## Gng2 (Guanine nucleotide-binding protein G(I)/G(S)/G(O) subunit gamma-2) in Mus musculus

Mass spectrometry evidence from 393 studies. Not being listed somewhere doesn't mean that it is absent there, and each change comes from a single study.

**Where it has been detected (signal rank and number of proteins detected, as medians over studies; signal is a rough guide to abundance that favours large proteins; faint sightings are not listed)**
* mast cells: rank 69 of 6600 (1 study)
* frontal cortex: rank 84 of 4200 (3 studies, 57 to 2500)
* liver-recruited macrophages: rank 100 of 4600 (1 study)
* gonadal white adipocytes: rank 250 of 7600 (1 study)
* embryonic cerebral cortex: rank 250 of 6200 (2 studies, 130 to 360)
* γδT17 cells: rank 260 of 6100 (1 study)
* cortical neurons: rank 280 of 5200 (8 studies, middle half 140 to 1400)
* Hoxb8-derived macrophages: rank 320 of 5100 (2 studies, 310 to 330)
* hypothalamus: rank 310 of 3900 (9 studies, middle half 190 to 680)
* motor cortex: rank 230 of 2100 (1 study)
* mixed forebrain culture: rank 300 of 3300 (1 study)
* hippocampal neurons: rank 500 of 8000 (1 study)
* olfactory bulb: rank 440 of 5200 (2 studies, 300 to 590)
* dentate gyrus granule cell layer: rank 380 of 3700 (1 study)
* cerebellum: rank 460 of 5500 (9 studies, middle half 310 to 660)
* splenic red pulp macrophages: rank 500 of 6400 (1 study)
* hippocampus: rank 410 of 4000 (46 studies, middle half 270 to 760)
* macrophages: rank 500 of 5500 (2 studies, 480 to 510)
* cerebral cortex: rank 480 of 5000 (13 studies, middle half 270 to 1000)
* primary neurons: rank 490 of 5000 (2 studies, 400 to 580)
* suprachiasmatic nucleus: rank 270 of 1500 (1 study)
* medial forebrain bundle: rank 280 of 1500 (1 study)
* cultured hippocampal neurons: rank 520 of 4400 (1 study)
* brain: rank 540 of 4400 (43 studies, middle half 280 to 1200)
* cortico-hippocampal neurons: rank 510 of 3800 (1 study)
* striatum: rank 570 of 4700 (9 studies, middle half 360 to 830)
* hippocampal CA pyramidal cell layer: rank 520 of 3800 (1 study)
* peritoneal mast cells: rank 590 of 4700 (1 study)
* ventral tegmental area: rank 490 of 3200 (1 study)
* immortalized macrophages: rank 380 of 1900 (1 study)
* nucleus accumbens: rank 370 of 1700 (2 studies, 300 to 440)
* retina: rank 570 of 3000 (8 studies, middle half 340 to 1300)
* BV-2 cells: rank 670 of 4200 (2 studies, 41 to 1300)
* brain endothelial cells: rank 800 of 5500 (3 studies, 750 to 1600)
* microglia: rank 830 of 6000 (7 studies, 340 to 4500)
* dentate gyrus: rank 670 of 3800 (2 studies, 600 to 730)
* prefrontal cortex: rank 850 of 6200 (3 studies, 360 to 1600)
* ventral mesencephalon: rank 420 of 1500 (1 study)
* caudate putamen: rank 420 of 1500 (1 study)
* CD8+ T cells: rank 900 of 6600 (9 studies, middle half 750 to 2100)
* Purkinje cells: rank 580 of 2600 (1 study)
* circle of Willis: rank 730 of 4000 (1 study)
* intestine: rank 1000 of 7800 (2 studies, 870 to 1200)
* medial prefrontal cortex: rank 580 of 2400 (1 study)
* intestinal smooth muscle: rank 370 of 960 (1 study)
* spinal cord: rank 760 of 3400 (4 studies, 400 to 3700)
* thalamus: rank 940 of 5200 (2 studies, 340 to 1500)
* small intestine: rank 1100 of 6900 (1 study)
* preosteoclasts: rank 1100 of 5600 (1 study)
* peritoneal macrophages: rank 1200 of 6800 (1 study)
* bone marrow-derived macrophages (Mus musculus with Mycobacterium avium): rank 680 of 2100 (1 study)
* cortex: rank 890 of 3400 (4 studies, 230 to 1500)
* MutuDC cells: rank 1300 of 6400 (1 study)
* Neuro-2a cells: rank 940 of 3500 (3 studies, 620 to 1100)
* cortical cultures (Mus musculus with Human alphaherpesvirus 1): rank 1100 of 4100 (1 study)
* jejunum: rank 1500 of 7600 (2 studies)
* lung: rank 1300 of 5800 (15 studies, middle half 1100 to 2200)
* dorsal root ganglion: rank 1500 of 7900 (3 studies, 760 to 1700)
* left atrium: rank 1300 of 5500 (1 study)
* bone marrow inflammatory monocytes: rank 1400 of 6700 (1 study)
* astrocytes: rank 1500 of 6800 (2 studies, 1200 to 1700)
* T cells: rank 1400 of 5700 (2 studies, 1300 to 1400)
* cortical cultures: rank 1200 of 4200 (1 study)
* neural stem cells: rank 1500 of 6000 (2 studies, 1400 to 1600)
* bone marrow-derived macrophages: rank 1100 of 3500 (8 studies, middle half 620 to 1900)
* lens: rank 1100 of 3200 (1 study)
* colon: rank 1800 of 8200 (4 studies, 1200 to 4600)
* femur: rank 1500 of 6200 (1 study)
* spleen: rank 1800 of 8100 (7 studies, 790 to 5500)
* cortical neurons (Mus musculus with West Nile virus): rank 1400 of 4800 (1 study)
* forearm bone: rank 1700 of 6400 (1 study)
* pelvis: rank 1700 of 6100 (1 study)
* hematopoietic progenitor cells: rank 1700 of 6600 (1 study)
* fetal liver HSPCs: rank 1300 of 3300 (1 study)
* subcutaneous white adipose tissue: rank 1800 of 6900 (2 studies, 1300 to 2400)
* RAW264.7 cells: rank 1600 of 4900 (3 studies, 710 to 1900)
* cortical GFP-negative cells: rank 1500 of 4700 (1 study)
* corpus callosum: rank 1700 of 5100 (2 studies, 1400 to 2000)
* Hoxb8 progenitor cells: rank 1600 of 4800 (1 study)
* blood basophils: rank 1500 of 3700 (1 study)
* forepaw: rank 1000 of 1800 (1 study)
* visceral adipose tissue: rank 2400 of 8700 (1 study)
* prostate: rank 1500 of 3100 (2 studies, 1400 to 1500)
* tendon: rank 1300 of 2300 (1 study)
* pluripotent stem cells: rank 2300 of 7000 (1 study)
* subcutaneous adipose tissue: rank 2200 of 6200 (2 studies, 2000 to 2300)
* calvaria: rank 1900 of 4600 (1 study)
* bone marrow-derived dendritic cells: rank 1500 of 2900 (2 studies)
* neocortex: rank 2000 of 5100 (1 study)
* peritoneal exudate cells: rank 2000 of 4700 (1 study)
* skin: rank 2200 of 5500 (2 studies, 1500 to 2800)
* cardiac outflow tract: rank 2300 of 6200 (1 study)
* right atrium: rank 2200 of 5500 (2 studies, 1000 to 3300)
* C2C12 myotubes: rank 2100 of 5400 (2 studies, 1400 to 2900)
* blastocyst: rank 1900 of 4300 (2 studies, 1500 to 2400)
* immortalized bone marrow-derived macrophages: rank 1800 of 3900 (4 studies, 950 to 2800)
* lens fiber cells: rank 1400 of 2300 (1 study)
* Hoxb8-derived neutrophils: rank 1800 of 3900 (1 study)
* MIN6 cells: rank 2700 of 8300 (1 study)
* activated T cells: rank 1400 of 2300 (1 study)
* activated splenocytes: rank 2200 of 5000 (1 study)
* embryonic stem cells: rank 2200 of 5200 (13 studies, middle half 1100 to 2900)
* NIH-3T3 cells: rank 2500 of 6200 (2 studies, 2200 to 2700)
* bone marrow-derived dendritic cells (Mus musculus with Murine coronavirus): rank 1600 of 2600 (1 study)
* back skin: rank 1900 of 3600 (1 study)
* head: rank 2400 of 5800 (1 study)
* heart: rank 2300 of 5500 (7 studies, 1900 to 4000)
* soleus muscle: rank 1800 of 3300 (2 studies, 820 to 2900)
* synovial fluid cells: rank 1800 of 3100 (1 study)
* epididymal white adipose tissue: rank 2500 of 6200 (3 studies, 1900 to 3500)
* sciatic nerve: rank 2400 of 5500 (6 studies, 340 to 4600)
* lymph node T cells: rank 2800 of 7000 (1 study)
* posterior presomitic mesoderm: rank 2900 of 7400 (1 study)
* heart left ventricle: rank 1800 of 2900 (1 study)
* blood progenitor cells: rank 3100 of 8300 (1 study)
* anterior presomitic mesoderm: rank 3000 of 7500 (1 study)
* glomerulus: rank 3000 of 7400 (2 studies, 2200 to 3700)
* stomach: rank 3100 of 8000 (2 studies, 1900 to 4400)
* ovary: rank 3000 of 6900 (2 studies, 2200 to 3800)
* aorta: rank 2300 of 4200 (2 studies, 2300 to 2400)
* brown adipose tissue: rank 3100 of 7000 (2 studies, 2200 to 3900)
* bone marrow pro/pre-B cells: rank 2400 of 4200 (1 study)
* embryo: rank 2800 of 5700 (1 study)
* thymus: rank 3400 of 7900 (2 studies, 2900 to 3800)
* peripheral nerve: rank 2100 of 2900 (1 study)
* preMegE bone marrow progenitors: rank 2500 of 4200 (1 study)
* kidney: rank 3100 of 6700 (7 studies, 1300 to 4900)
* AML cells: rank 2900 of 5600 (1 study)
* gastruloids: rank 2700 of 5000 (1 study)
* liver: rank 3100 of 6400 (9 studies, middle half 2600 to 3600)
* forebrain: rank 2700 of 4700 (2 studies, 550 to 4800)
* CD4+ T cells: rank 3300 of 7100 (7 studies, 1100 to 4600)
* right ventricle: rank 2800 of 4900 (1 study)
* skeletal muscle: rank 3400 of 7500 (2 studies, 1800 to 5100)
* lung tumor: rank 2800 of 5000 (2 studies, 2600 to 3000)
* neuroblastoma tumor: rank 3600 of 8200 (2 studies, 2000 to 5300)
* pancreatic islets: rank 3100 of 5900 (3 studies, 2100 to 3700)
* fibroblasts: rank 3700 of 7900 (1 study)
* somites: rank 3700 of 7500 (1 study)
* hippocampal graft (Homo sapiens with Mus musculus): rank 3900 of 7600 (1 study)
* left ventricle: rank 3100 of 4800 (1 study)
* bEnd.3 cells: rank 3400 of 5600 (1 study)
* cytotoxic T cells: rank 3700 of 6600 (3 studies, 1100 to 4600)
* spinal cord macrophages: rank 4400 of 8400 (1 study)
* ileum: rank 3800 of 6100 (1 study)
* Th2 cells: rank 4200 of 7200 (2 studies, 3700 to 4800)
* diaphragm: rank 4000 of 6100 (1 study)
* testis: rank 5200 of 8400 (1 study)

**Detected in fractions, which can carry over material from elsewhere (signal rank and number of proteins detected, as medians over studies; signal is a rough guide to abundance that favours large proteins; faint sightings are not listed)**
* cortical neuron neurites, neurites: rank 6 of 4500 (1 study)
* cortical neuron soma, soma: rank 12 of 5800 (1 study)
* inferior colliculus, synaptosome-enriched P2 fraction: rank 83 of 4700 (1 study)
* sciatic nerve, myelin: rank 57 of 1000 (1 study)
* splenic dendritic cells, plasma membrane: rank 92 of 1400 (1 study)
* cortical neurons, axons: rank 100 of 1100 (1 study)
* prefrontal cortex, synaptic membranes: rank 170 of 3100 (1 study)
* striatum, synaptosomes: rank 310 of 7800 (1 study)
* cytotoxic T cells, extracellular vesicles: rank 140 of 1500 (1 study)
* hippocampus, synaptosomes: rank 200 of 3100 (5 studies, 120 to 660)
* striatum, synaptic membranes: rank 190 of 2700 (2 studies, 170 to 200)
* brain, synaptosomes: rank 180 of 1800 (1 study)
* cerebral cortex, synaptosomes: rank 280 of 4100 (2 studies, 14 to 540)
* hippocampus, synaptic membranes: rank 250 of 2900 (1 study)
* cerebral cortex, synaptoneurosomes: rank 350 of 5500 (2 studies, 140 to 550)
* cerebellum, synaptic membranes: rank 270 of 3000 (1 study)
* cortical neurons, membranes: rank 300 of 2100 (1 study)
* brain, mitochondria: rank 380 of 2400 (3 studies, 290 to 440)
* brain, synaptoneurosomes: rank 540 of 4300 (1 study)
* retina, membranes: rank 280 of 1100 (1 study)
* brain, extracellular vesicles: rank 460 of 2900 (2 studies, 420 to 490)
* gonadal white adipocytes, culture medium: rank 770 of 6900 (1 study)
* hippocampus, cytosol: rank 930 of 7800 (1 study)
* spinal cord, insoluble fraction: rank 700 of 3800 (1 study)
* small intestinal epithelial cells, membranes: rank 950 of 6400 (1 study)
* cerebral cortex, cytosol: rank 1200 of 8200 (1 study)
* brain microvessels, microvascular fragments: rank 1300 of 9100 (1 study)
* bone marrow, membranes: rank 1400 of 8500 (1 study)
* lung, extracellular vesicles: rank 770 of 2600 (1 study)
* synaptosomes: rank 830 of 3000 (1 study)
* E0771 LM2 cells, plasma membrane: rank 940 of 3300 (1 study)
* brain endothelial cells, extracellular vesicles: rank 1400 of 4900 (1 study)
* lung, nuclear extract: rank 1800 of 7400 (1 study)

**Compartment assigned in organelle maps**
* plasma membrane: cortical neurons, primary neurons, E14TG2a cells

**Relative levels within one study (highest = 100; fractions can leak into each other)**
* right atrium 100, left atrium 64, right ventricle 4
* intestinal smooth muscle 100, intestinal crypt (Paneth cell-enriched) 7, intestinal villus 3
* brain 100, liver 12, kidney 12
* dorsal root ganglion 100, sciatic nerve 33, dorsal spinal cord 9
* fractions of neural stem cells: nucleus 100, whole 81, cytosol 47
* septum 100, frontal cortex 90, hippocampus 81, striatum 75, down to olfactory bulb 30
* fractions of 4T1 cells: small extracellular vesicles 100, motile vesicles 44, 2800 g pellet 41, large extracellular vesicles 29, down to blebbisomes 21

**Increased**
* Lactobacillus reuteri lysate vs untreated, day 8 of differentiation [3T3-L1 adipocytes differentiated in culture]: 4.9× (n=4)
* activated vs naive [primary B cells from mouse lymph nodes]: quantified only in Activated control (n=3)
* anti-CD40 (40 h) vs naive [B cells purified from lymph nodes of adult C57BL/6 mice]: quantified only in CD40 (n=3)
* blastocyst vs full-grown oocyte [blastocysts from C57BL/6J female x PWK/PhJ male mice, cultured in vitro from 8-cell embryos vs full-grown oocytes of C57BL/6J female mice]: quantified only in Blastocyst (n=2)
* leukemia with heterozygous mutant IL7R vs control pro/pre-B cells [sorted CD45-intermediate B220-intermediate IgM-negative pro- and pre-B cell precursors from bone marrow of mice]: 1.7× (n=3)
* wild-type C. rodentium-attached cells (6 dpi) vs uninfected [EpCAM+ colonic epithelial cells sorted from distal colon of C57BL/6 mice]: 3.2× (n=3)
* CRM12 C. rodentium-attached cells (6 dpi) vs uninfected [EpCAM+ colonic epithelial cells sorted from distal colon of C57BL/6 mice]: 2.6× (n=3)
* actinomycin D (4 h) vs DMSO in unstimulated cells [in vitro-differentiated OT-I effector cytotoxic T lymphocytes from mouse splenocytes]: 4.8× (n=4)
* treated vs untreated [distal colon of mice]: 1.9× (n=8)
* serum/LIF steady state vs 2iL ground state [mouse E14Tg2a embryonic stem cells]: 5.4× (n=3)
* epiblast-like stem cells (72 h) vs 2iL ground state [mouse E14Tg2a embryonic stem cells]: 6.7× (n=3)
* 2iL to serum/LIF for 1 day vs 2iL [mouse E14Tg2a embryonic stem cells]: 3.8× (n=3)
* 2iL to serum/LIF for 3 days vs 2iL [mouse E14Tg2a embryonic stem cells]: 4.8× (n=3)
* 2iL to serum/LIF for 7 days vs 2iL [mouse E14Tg2a embryonic stem cells]: 5.9× (n=3)
* epiblast-like cells (48 h differentiation) vs naive embryonic stem cells, both wild type [epiblast-like cells differentiated for 48 h from mouse J1 embryonic stem cells vs naive mouse J1 embryonic stem cells cultured in 2i/LIF]: 1.7× (n=3)
* wild-type Citrobacter rodentium infection vs uninfected [intestinal epithelial cells isolated from the colon of mice]: 1.7× (n=2)
* liver-specific Uox knockout vs control [kidney of mice with hepatocyte-specific Uox deletion and control mice]: 1.9× (n=6)
* CCl4 vs olive oil control [liver of male C57BL/6 mice]: 1.8× (n=3)
* E15.5 vs E14 [neocortex lysate of CD-1 mice]: 2× (n=3)
* P0 vs E17 [neocortex lysate of CD-1 mice]: 1.8× (n=3)
* E17 vs E15.5 [polysome fraction from neocortex of CD-1 mice]: 2.8× (n=3)
* cerulein-induced acute pancreatitis vs sham [pancreas of mice]: 1.6× (n=6)
* beta-cell Vps41 knockout vs floxed control [pancreatic islets of female mice]: 1.6× (n=3)
* treated vs untreated [proximal colon of mice]: 1.9× (n=8)
* IFN-γ activation vs resting [phagosomes isolated from RAW264.7 mouse macrophages]: 4.4× (n=3)
* 4 weeks vs 1 week of age [spleen of C57BL/6J mice]: 1.8× (n=10)
* smooth muscle-specific LRP1 knockout vs wild type [superior mesenteric artery of 14-week-old mice]: quantified only in LRP1 knockout (n=4)

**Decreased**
* FOXK1 overexpression vs empty vector, both activated with CD3/CD28 for 24 h [primary CD4+ T cells from mice transduced with a Foxk1 vector vs primary CD4+ T cells from mice transduced with an empty vector]: 2.1× (n=4)
* FOXK1 overexpression vs empty vector, both activated with CD3/CD28 for 48 h [primary CD4+ T cells from mice transduced with a Foxk1 vector vs primary CD4+ T cells from mice transduced with an empty vector]: 1.7× (n=4)
* CD3/CD28 activation for 48 h vs non-stimulated, empty vector [primary CD4+ T cells from mice transduced with an empty vector]: 2× (n=4)
* insulin glargine vs vehicle, in Atm knockout [cerebellum of adult mice]: 1.6× (n=3)
* 2i + LIF medium vs serum + LIF medium [46C mouse embryonic stem cells]: 1.8× (n=2)
* cyclopiazonic acid (36 h) vs untreated [cranial motor neurons induced from mouse embryonic stem cells]: 1.3× (n=2)
* 72 h vs 0 h [mouse embryonic stem cell-derived gastruloids]: 1.8× (n=3)
* 96 h vs 0 h [mouse embryonic stem cell-derived gastruloids]: 2.6× (n=3)
* 120 h vs 0 h [mouse embryonic stem cell-derived gastruloids]: 2.3× (n=3)
* transfected Kdo2-lipid A (1 ng/mL, 24 h) vs untreated [immortalized bone-marrow-derived macrophages from mice]: 4.3× (n=3)
* Pam3CSK4 priming then transfected Kdo2-lipid A vs untreated [immortalized bone-marrow-derived macrophages from mice]: 3.6× (n=3)
* Pam3CSK4 priming then transfected lipid IVa vs untreated [immortalized bone-marrow-derived macrophages from mice]: 3.1× (n=3)
* 4 weeks vs 1 week of age [kidney of C57BL/6J mice]: 2.8× (n=10)
* NPLC0393 vs no NPLC0393, both with CCl4 [liver of male C57BL/6 mice]: 1.5× (n=3)
* 4 weeks vs 1 week of age [liver of C57BL/6J mice]: 2.4× (n=10)
* bleomycin-induced fibrosis at day 28 vs healthy day 0 [lung tissue of mice]: 1.8× (n=4)
* bleomycin vs saline, in Vcan heterozygous mice [lung tissue of mice]: 8.1× (n=3)
* Neisseria OMVs (50 µg/mL, 24 h) vs PBS [mouse macrophages in culture]: 1.5× (n=3)
* APP NL-G-F knock-in vs wild type, 12 months old [CD11b-positive microglia isolated from cerebrum of mice]: 2.1× (n=3)
* CpG vs mock [MutuDC dendritic cell line from mouse]: 1.9× (n=3)
* 24 h 2D culture of primary hepatocytes vs whole liver [primary hepatocytes isolated from liver of adult male C57BL/6NTac mice and 2D-cultured vs liver of adult male C57BL/6NTac mice]: 5.2× (n=8)
* LPS vs untreated, in ROSA control knockout cells [RAW264.7-Dox-Cas9 mouse macrophage cells with Cas9 induced by doxycycline]: 1.6× (n=3)
* activated (CD11a-positive) vs control (CD11a-negative) CD4+ T cells, in P2rx7 knockout mice [flow-sorted splenic CD4+ T cells from Plasmodium chabaudi-infected mice at day 6 of infection]: quantified only in P2rx7-/- control (n=3)
* R6/2 vs non-carrier, both with astrocyte-targeted ZFP [striatum of mice]: quantified only in Astrocyte ZFP wild-type striatum (n=3)
* glutamatergic neuron-specific Fbxo7 knockout vs wild type [synaptic membrane fraction from striatum of mice]: 1.6× (n=3)
* HDAC1 knockout vs wild type, under classical Th2 polarisation [in vitro polarised CD4+ T cells from spleen and lymph nodes of mice]: 1.5× (n=4)

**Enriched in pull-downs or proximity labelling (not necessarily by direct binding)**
* anti-Gαo immunoprecipitate (GDP-treated lysate) vs control IgG immunoprecipitate [immunoprecipitates from adult mouse brain lysates]: 4.1× (n=3)

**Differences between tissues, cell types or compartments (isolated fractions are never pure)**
* MoVes vs small EVs [extracellular vesicles from mouse 4T1 breast cancer cells]: 2× lower (n=3)
* brain capillary fraction vs whole brain lysate [Mus musculus]: 4× lower (n=4)
* isolated brain endothelial cells vs full brain tissue [Mus musculus]: 3.5× lower (n=4)
* cerebellum vs frontal cortex [Mus musculus]: 2.7× lower (n=8)
* dorsal spinal cord vs dorsal root ganglia [Mus musculus]: 8.3× lower (n=6)
* BFP-positive vs reporter-negative cells [FACS-sorted cells from mouse embryonic stem cell-derived gastruloids]: 1.7× lower (n=3)
* RFP-positive vs reporter-negative cells [FACS-sorted cells from mouse embryonic stem cell-derived gastruloids]: 1.5× lower (n=3)
* crypt region (Paneth cell-enriched) vs smooth muscle [laser-capture microdissected regions of mouse small intestine]: 14× lower (n=3)
* kidney vs brain [Mus musculus]: 8.8× lower (n=2)
* kidney vs liver, ZT4 [Mus musculus nuclear extract]: quantified only in Kidney ZT4 (n=3)
* liver vs brain [Mus musculus]: 8.3× lower (n=2)
* lung vs liver, ZT10 [Mus musculus nuclear extract]: quantified only in Lung ZT10 (n=3)
* nucleus vs cytosol [mouse neural stem cells]: 2× higher (n=4)
* sorted mast cells vs total peritoneal exudate cells [Mus musculus]: 9.6× higher (n=6)
* right atrium vs right ventricle [heart tissue of mice]: 22× higher (n=3)

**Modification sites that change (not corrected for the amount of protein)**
* S8 phosphorylation (UID32664): 0.1 Gy X-rays vs unirradiated, 0.5 h after irradiation [mouse IB10 embryonic stem cells]: 1.6× higher (n=6)
* S8 phosphorylation (P63213): low dose SKF vs vehicle [striatum of mice]: quantified only in vehicle (n=4)